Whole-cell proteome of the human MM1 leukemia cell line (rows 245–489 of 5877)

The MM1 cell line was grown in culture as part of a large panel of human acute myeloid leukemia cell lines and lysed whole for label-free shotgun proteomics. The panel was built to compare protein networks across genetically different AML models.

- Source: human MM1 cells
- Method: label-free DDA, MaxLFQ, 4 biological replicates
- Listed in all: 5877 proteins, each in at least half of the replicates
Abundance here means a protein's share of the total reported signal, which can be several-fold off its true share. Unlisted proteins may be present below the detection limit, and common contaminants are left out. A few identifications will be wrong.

| symbol | accession | amount (%) | seen in |
| --- | --- | --- | --- |
| AARS1 | P49588 | 0.081 | 4/4 |
| SPTAN1 | Q13813 | 0.081 | 4/4 |
| RPL12 | P30050 | 0.08 | 4/4 |
| HYOU1 | Q9Y4L1 | 0.08 | 4/4 |
| RPL5 | P46777 | 0.08 | 4/4 |
| ATP1A1 | P05023 | 0.08 | 4/4 |
| HNRNPA0 | Q13151 | 0.08 | 4/4 |
| TOP2B | Q02880 | 0.079 | 4/4 |
| ITGB2 | P05107 | 0.079 | 4/4 |
| RPL13 | P26373 | 0.078 | 4/4 |
| HSPE1 | P61604 | 0.078 | 4/4 |
| CNDP2 | Q96KP4 | 0.078 | 4/4 |
| RPS10-NUDT3 | S4R435 | 0.078 | 4/4 |
| APEX1 | P27695 | 0.078 | 4/4 |
| EZR | P15311 | 0.077 | 4/4 |
| GRN | P28799 | 0.077 | 4/4 |
| RBMX | P38159 | 0.076 | 4/4 |
| SSB | P05455 | 0.076 | 4/4 |
| IPO5 | O00410 | 0.076 | 4/4 |
| VAPA | Q9P0L0 | 0.076 | 4/4 |
| RHOA | P61586 | 0.075 | 4/4 |
| EPB41L3 | Q9Y2J2 | 0.075 | 4/4 |
| RPS12 | P25398 | 0.075 | 4/4 |
| COPA | P53621 | 0.075 | 4/4 |
| RPL7 | P18124 | 0.075 | 4/4 |
| PAICS | P22234 | 0.074 | 4/4 |
| RPS6 | P62753 | 0.074 | 4/4 |
| SHMT2 | P34897 | 0.073 | 4/4 |
| HMGB2 | P26583 | 0.073 | 4/4 |
| ANXA1 | P04083 | 0.073 | 4/4 |
| PSME2 | Q9UL46 | 0.073 | 4/4 |
| S100A4 | P26447 | 0.073 | 4/4 |
| CCT7 | Q99832 | 0.073 | 4/4 |
| HEXB | P07686 | 0.072 | 4/4 |
| TPR | P12270 | 0.072 | 4/4 |
| ARHGAP1 | Q07960 | 0.072 | 4/4 |
| FH | P07954 | 0.072 | 4/4 |
| HSD17B4 | P51659 | 0.071 | 4/4 |
| PRPF8 | Q6P2Q9 | 0.071 | 4/4 |
| DDX17 | Q92841 | 0.07 | 4/4 |
| RPL17 | P18621 | 0.07 | 4/4 |
| EEF1D | P29692 | 0.069 | 4/4 |
| RPS11 | P62280 | 0.069 | 4/4 |
| TXNDC5 | Q8NBS9 | 0.069 | 4/4 |
| MIF | P14174 | 0.069 | 4/4 |
| GMPS | P49915 | 0.069 | 4/4 |
| HLA-DRA | P01903 | 0.069 | 4/4 |
| PRDX3 | P30048 | 0.069 | 4/4 |
| PTGES3 | Q15185 | 0.069 | 4/4 |
| COMT | P21964 | 0.069 | 4/4 |
| RPN2 | P04844 | 0.068 | 4/4 |
| NUP210 | Q8TEM1 | 0.068 | 4/4 |
| PEBP1 | P30086 | 0.068 | 4/4 |
| B2M | P61769 | 0.068 | 4/4 |
| ACTR2 | P61160 | 0.068 | 4/4 |
| PRTN3 | P24158 | 0.068 | 4/4 |
| XPO1 | O14980 | 0.067 | 4/4 |
| AHCY | P23526 | 0.067 | 4/4 |
| NONO | Q15233 | 0.067 | 4/4 |
| RPL27A | P46776 | 0.066 | 4/4 |
| GPX1 | P07203 | 0.066 | 4/4 |
| RPS7 | P62081 | 0.066 | 4/4 |
| IARS1 | P41252 | 0.066 | 4/4 |
| HSPA6 | P17066 | 0.066 | 3/4 |
| RPS8 | P62241 | 0.066 | 4/4 |
| RPS5 | P46782 | 0.065 | 4/4 |
| RAC2 | P15153 | 0.065 | 4/4 |
| SRSF3 | P84103 | 0.065 | 4/4 |
| HMGA1 | P17096 | 0.064 | 4/4 |
| PSMD2 | Q13200 | 0.064 | 4/4 |
| ERP44 | Q9BS26 | 0.064 | 4/4 |
| PHB2 | Q99623 | 0.064 | 4/4 |
| NUMA1 | Q14980 | 0.064 | 4/4 |
| DDX3X | O00571 | 0.064 | 4/4 |
| RPS25 | P62851 | 0.063 | 4/4 |
| ACTC1/ACTA1 | P68032 | 0.063 | 4/4 |
| HMGN3 | Q15651 | 0.063 | 4/4 |
| RPS20 | P60866 | 0.063 | 4/4 |
| PSMA5 | P28066 | 0.063 | 4/4 |
| TPP2 | P29144 | 0.063 | 4/4 |
| VARS1 | P26640 | 0.063 | 4/4 |
| TPT1 | P13693 | 0.063 | 4/4 |
| PSMA1 | P25786 | 0.063 | 4/4 |
| RPL26 | P61254 | 0.062 | 4/4 |
| EEF1B2 | P24534 | 0.062 | 4/4 |
| RAB11A | P62491 | 0.062 | 4/4 |
| DDX1 | Q92499 | 0.062 | 4/4 |
| ACADM | P11310 | 0.062 | 4/4 |
| RPL18 | Q07020 | 0.062 | 4/4 |
| MTDH | Q86UE4 | 0.062 | 4/4 |
| CTSG | P08311 | 0.062 | 4/4 |
| HUWE1 | Q7Z6Z7 | 0.062 | 4/4 |
| NUDC | Q9Y266 | 0.061 | 4/4 |
| CACYBP | Q9HB71 | 0.061 | 4/4 |
| PSMA7 | O14818 | 0.061 | 4/4 |
| PLIN3 | O60664 | 0.061 | 4/4 |
| NNT | Q13423 | 0.061 | 4/4 |
| CBR1 | P16152 | 0.061 | 4/4 |
| DARS1 | P14868 | 0.06 | 4/4 |
| DDT/DDTL | P30046 | 0.06 | 4/4 |
| SUPT16H | Q9Y5B9 | 0.06 | 4/4 |
| RBBP7 | Q16576 | 0.06 | 4/4 |
| SPTBN1 | Q01082 | 0.06 | 4/4 |
| ARPC4 | P59998 | 0.06 | 4/4 |
| DDOST | P39656 | 0.06 | 4/4 |
| SRSF1 | Q07955 | 0.06 | 4/4 |
| BANF1 | O75531 | 0.059 | 4/4 |
| DUT | P33316 | 0.059 | 4/4 |
| UQCRC2 | P22695 | 0.059 | 4/4 |
| THRAP3 | Q9Y2W1 | 0.059 | 4/4 |
| SF3B2 | Q13435 | 0.059 | 4/4 |
| CLASP2 | O75122 | 0.058 | 4/4 |
| RAB7A | P51149 | 0.058 | 4/4 |
| GART | P22102 | 0.058 | 4/4 |
| SERPINB8 | P50452 | 0.058 | 4/4 |
| DIAPH1 | O60610 | 0.058 | 4/4 |
| MNDA | P41218 | 0.057 | 4/4 |
| LMAN2 | Q12907 | 0.057 | 4/4 |
| NARS1 | O43776 | 0.057 | 4/4 |
| EFTUD2 | Q15029 | 0.057 | 4/4 |
| ARF1 | P84077 | 0.057 | 4/4 |
| HLA-DRB1 | P01911 | 0.057 | 4/4 |
| VDAC1 | P21796 | 0.057 | 4/4 |
| HNRNPF | P52597 | 0.056 | 4/4 |
| RPL24 | P83731 | 0.056 | 4/4 |
| CAPZA1 | P52907 | 0.056 | 4/4 |
| HNRNPDL | O14979 | 0.056 | 4/4 |
| YBX1 | P67809 | 0.056 | 4/4 |
| RPL19 | P84098 | 0.056 | 4/4 |
| RUVBL1 | Q9Y265 | 0.056 | 4/4 |
| ARL8B | Q9NVJ2 | 0.055 | 4/4 |
| COX4I1 | P13073 | 0.055 | 4/4 |
| RNPEP | Q9H4A4 | 0.055 | 4/4 |
| HNRNPUL2 | Q1KMD3 | 0.055 | 4/4 |
| RANBP2 | P49792 | 0.055 | 4/4 |
| ATP5PD | O75947 | 0.055 | 4/4 |
| ESYT1 | Q9BSJ8 | 0.055 | 4/4 |
| PPA1 | Q15181 | 0.055 | 4/4 |
| ADK | P55263 | 0.054 | 4/4 |
| SF3B3 | Q15393 | 0.054 | 4/4 |
| KARS1 | Q15046 | 0.054 | 4/4 |
| DECR1 | Q16698 | 0.054 | 4/4 |
| SH3BGRL3 | Q9H299 | 0.054 | 4/4 |
| HNRNPAB | Q99729 | 0.054 | 4/4 |
| CCAR2 | Q8N163 | 0.054 | 4/4 |
| MAN2B1 | O00754 | 0.054 | 4/4 |
| CAND1 | Q86VP6 | 0.053 | 4/4 |
| RPL18A | Q02543 | 0.053 | 4/4 |
| H2AZ2/H2AZ1 | Q71UI9 | 0.053 | 4/4 |
| UGGT1 | Q9NYU2 | 0.053 | 4/4 |
| PRDX5 | P30044 | 0.053 | 4/4 |
| NSF | P46459 | 0.053 | 4/4 |
| RPS16 | P62249 | 0.052 | 4/4 |
| FUBP1 | Q96AE4 | 0.052 | 4/4 |
| ACADVL | P49748 | 0.052 | 4/4 |
| ARHGDIA | P52565 | 0.052 | 4/4 |
| KHDRBS1 | Q07666 | 0.052 | 4/4 |
| HEXA | P06865 | 0.052 | 4/4 |
| ARPC5 | O15511 | 0.052 | 4/4 |
| ERLIN2 | O94905 | 0.052 | 4/4 |
| RPL23 | P62829 | 0.052 | 4/4 |
| UQCRC1 | P31930 | 0.052 | 4/4 |
| CAD | P27708 | 0.052 | 4/4 |
| RARS1 | P54136 | 0.051 | 4/4 |
| FMC1/LUC7L2 | Q96HJ9 | 0.051 | 4/4 |
| PPP1CA | P62136 | 0.051 | 4/4 |
| CS | O75390 | 0.051 | 4/4 |
| RPS27 | P42677 | 0.051 | 4/4 |
| RPL10 | P27635 | 0.05 | 4/4 |
| SRSF7 | Q16629 | 0.05 | 4/4 |
| RANBP1 | P43487 | 0.05 | 4/4 |
| PYCARD | Q9ULZ3 | 0.05 | 4/4 |
| PAK2 | Q13177 | 0.05 | 4/4 |
| VAT1 | Q99536 | 0.05 | 4/4 |
| HDGF | P51858 | 0.05 | 4/4 |
| RCC2 | Q9P258 | 0.05 | 4/4 |
| DPYSL2 | Q16555 | 0.05 | 4/4 |
| MVP | Q14764 | 0.05 | 4/4 |
| COPB1 | P53618 | 0.05 | 4/4 |
| UBE2L3 | P68036 | 0.049 | 4/4 |
| GGH | Q92820 | 0.049 | 4/4 |
| LRRC59 | Q96AG4 | 0.049 | 4/4 |
| GNAI2 | P04899 | 0.049 | 4/4 |
| PCBP2 | Q15366 | 0.049 | 4/4 |
| ZYX | Q15942 | 0.049 | 4/4 |
| FKBP4 | Q02790 | 0.049 | 4/4 |
| SRSF6 | Q13247 | 0.048 | 4/4 |
| ATP6V1A | P38606 | 0.048 | 4/4 |
| MTPN | P58546 | 0.048 | 4/4 |
| YWHAQ | P27348 | 0.048 | 4/4 |
| RPL13A | P40429 | 0.047 | 4/4 |
| LARS1 | Q9P2J5 | 0.047 | 4/4 |
| RPS17 | P08708 | 0.047 | 4/4 |
| RAB1A | P62820 | 0.047 | 4/4 |
| RPS15A | P62244 | 0.047 | 4/4 |
| SNRPD2 | P62316 | 0.047 | 4/4 |
| OLA1 | Q9NTK5 | 0.047 | 4/4 |
| EIF3C/EIF3CL | Q99613 | 0.046 | 4/4 |
| RPS14 | P62263 | 0.046 | 4/4 |
| SMC3 | Q9UQE7 | 0.046 | 4/4 |
| SERPINB10 | P48595 | 0.046 | 4/4 |
| PPA2 | Q9H2U2 | 0.046 | 4/4 |
| APRT | P07741 | 0.046 | 4/4 |
| G3BP1 | Q13283 | 0.046 | 4/4 |
| RRBP1 | Q9P2E9 | 0.045 | 4/4 |
| FUS | P35637 | 0.045 | 4/4 |
| AKR7A2 | O43488 | 0.045 | 4/4 |
| MYL12A | P19105 | 0.045 | 4/4 |
| ATP6V1B2 | P21281 | 0.045 | 4/4 |
| SRRT | Q9BXP5 | 0.045 | 4/4 |
| DHX15 | O43143 | 0.045 | 4/4 |
| RPL23A | P62750 | 0.045 | 4/4 |
| PSMD11 | O00231 | 0.045 | 4/4 |
| LASP1 | Q14847 | 0.045 | 4/4 |
| LAMP1 | P11279 | 0.045 | 4/4 |
| DPP7 | Q9UHL4 | 0.045 | 4/4 |
| QARS1 | P47897 | 0.045 | 4/4 |
| DDB1 | Q16531 | 0.045 | 4/4 |
| HLA-C | P10321 | 0.044 | 4/4 |
| HSD17B10 | Q99714 | 0.044 | 4/4 |
| SF3A1 | Q15459 | 0.044 | 4/4 |
| H3-7 | Q5TEC6 | 0.044 | 4/4 |
| GRB2 | P62993 | 0.044 | 4/4 |
| WARS1 | P23381 | 0.044 | 4/4 |
| PRDX4 | Q13162 | 0.044 | 4/4 |
| ESD | P10768 | 0.044 | 4/4 |
| AP1B1 | Q10567 | 0.043 | 4/4 |
| LONP1 | P36776 | 0.043 | 4/4 |
| MYO18A | Q92614 | 0.043 | 4/4 |
| ARPC3 | O15145 | 0.043 | 4/4 |
| RPL14 | P50914 | 0.043 | 4/4 |
| ELANE | P08246 | 0.043 | 4/4 |
| PSMB1 | P20618 | 0.043 | 4/4 |
| SH3BGRL | O75368 | 0.043 | 4/4 |
| ANXA11 | P50995 | 0.043 | 4/4 |
| RPL28 | P46779 | 0.042 | 4/4 |
| ST13/ST13P5 | P50502 | 0.042 | 4/4 |
| RPS26/RPS26P11 | P62854 | 0.042 | 4/4 |
| CHD4 | Q14839 | 0.042 | 4/4 |
| USP5 | P45974 | 0.042 | 4/4 |
| ABHD14B | Q96IU4 | 0.042 | 4/4 |
| EIF3L | Q9Y262 | 0.042 | 4/4 |
| PSMA6 | P60900 | 0.042 | 4/4 |
| EIF4B | P23588 | 0.042 | 4/4 |
| RTCB | Q9Y3I0 | 0.041 | 4/4 |